CELE_ZK1193.2 VWFA domain-containing protein in Caenorhabditis elegans

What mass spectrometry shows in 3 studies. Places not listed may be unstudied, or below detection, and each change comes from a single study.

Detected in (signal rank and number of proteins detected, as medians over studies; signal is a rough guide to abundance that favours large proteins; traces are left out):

intestine — rank 650 of 1800 (1 study)
young adult — rank 1600 of 5400 (1 study)
whole animal — rank 3800 of 6000 (1 study)